**gyrA, DNA gyrase subunit A in Escherichia coli [P0AES4]**

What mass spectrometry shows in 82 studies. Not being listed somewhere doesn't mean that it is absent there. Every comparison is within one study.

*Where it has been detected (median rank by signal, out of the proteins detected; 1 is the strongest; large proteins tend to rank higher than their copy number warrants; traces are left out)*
• cultured cells (Escherichia coli with Escherichia virus T7); rank 120 of 2700 (1 study)
• cultured cells (Escherichia coli with Piromyces finnis); rank 150 of 1600 (1 study)
• cultured cells (Escherichia coli with Eggerthella lenta); rank 150 of 1300 (1 study)
• cultured cells; rank 210 of 1600 (68 studies, middle half 160 to 310)
• biofilm; rank 260 of 2100 (2 studies, 220 to 300)
• cultured cells (Escherichia coli with Escherichia phage hildybeyeler); rank 420 of 2400 (1 study)
• SNU-C5 cells (Homo sapiens with Escherichia coli); rank 4100 of 9100 (1 study)

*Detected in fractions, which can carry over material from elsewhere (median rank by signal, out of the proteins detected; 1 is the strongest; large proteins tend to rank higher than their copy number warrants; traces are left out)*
• cultured cells, OOPS interphase; rank 33 of 1100 (1 study)
• culture medium (Escherichia phage lambda with Escherichia coli); rank 67 of 1500 (1 study)
• cultured cells, 20S particles; rank 95 of 1100 (1 study)
• cultured cells, membrane vesicles, gradient fraction 2; rank 91 of 760 (1 study)
• cultured cells, 30S ribosomal particles; rank 130 of 1000 (1 study)
• colony biofilm, outer membrane and extracellular matrix; rank 100 of 610 (1 study)
• cultured cells, soluble high molecular weight fraction; rank 200 of 1800 (1 study)
• cultured cells, Tris-soluble fraction; rank 140 of 830 (1 study)
• cultured cells, 40S particles; rank 160 of 1000 (1 study)
• cultured cells, inclusion bodies; rank 170 of 1100 (1 study)
• cultured cells, membrane vesicles, gradient fraction 10; rank 170 of 1100 (1 study)
• cultured cells, membrane vesicles, gradient fraction 11; rank 230 of 1900 (1 study)
• cultured cells, membrane vesicles; rank 220 of 1500 (1 study)
• cultured cells, membrane vesicles, gradient fraction 8; rank 260 of 2000 (1 study)
• cultured cells, membrane vesicles, gradient fraction 3; rank 230 of 1600 (1 study)
• cultured cells, membrane vesicles, gradient fraction 7; rank 280 of 2000 (1 study)
• cultured cells, membranes; rank 290 of 2000 (1 study)
• cultured cells, insoluble fraction; rank 220 of 1100 (1 study)
• cultured cells, 50S ribosomal particles; rank 200 of 860 (1 study)
• cultured cells, membrane vesicles, gradient fraction 6; rank 310 of 2000 (1 study)
• cultured cells, membrane vesicles, gradient fraction 5; rank 380 of 2000 (1 study)
• cultured cells, membrane vesicles, gradient fraction 4; rank 390 of 2000 (1 study)
• cultured cells, soluble fraction; rank 420 of 2100 (1 study)
• cultured cells, protein aggregates; rank 580 of 2400 (1 study)

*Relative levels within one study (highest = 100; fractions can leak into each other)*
• fractions of cultured cells: membrane vesicles, gradient fraction 2 100, membrane vesicles, gradient fraction 3 63, membrane vesicles, gradient fraction 11 58, membrane vesicles, gradient fraction 8 56, down to membrane vesicles, gradient fraction 5 41
• fractions of cultured cells: Tris-soluble fraction 100, Tris/SDS-soluble fraction 67, Tris/Triton X-100-soluble fraction 8

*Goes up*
• 90 min outgrowth vs stationary phase (0 min) — Escherichia coli K-12 cells growing in LB — 2.9× (n=2)
• glucose plus casamino acids vs glucose only, strain LY177 — Escherichia coli cells grown in M9 minimal medium — 1.6× (n=3)
• EPEC-0 infection (2 h) vs uninfected — human SNU-C5 colorectal cancer cells — 5.1× (n=2)
• EPEC-1 TirAA infection (2 h) vs uninfected — human SNU-C5 colorectal cancer cells — 29× (n=2)

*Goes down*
• strain LY177 vs strain BW25113, both in glucose — Escherichia coli cells grown in M9 minimal medium — 2.3× (n=3)
• 0.5 mM IPTG vs no IPTG, phaB plasmid — engineered E. coli strain MX203 cultures — 1.5× (n=3)

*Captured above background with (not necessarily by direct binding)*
• RpoB-SPA pull-down vs untagged K12 mock pull-down — anti-FLAG pull-downs from Escherichia coli K12 lysate with TEV elution — 2.3× (n=3, technical repeats)
• Ap4A photoaffinity probe vs control compound con-1 — streptavidin pull-downs from wild-type Escherichia coli cell lysate — 7.1× (n=3)
• Ap4A photoaffinity probe with UV vs without UV — streptavidin pull-downs from wild-type Escherichia coli cell lysate — 6.2× (n=3)

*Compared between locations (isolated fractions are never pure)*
• Tris/Triton X-100-soluble fraction vs Tris-soluble fraction — Escherichia coli K-12 MG1655 cells grown in LB to early stationary phase — 7.5× lower (n=3)
• outer membrane vesicles vs parent whole bacteria — Escherichia coli cultured cells — 4.4× lower (n=3)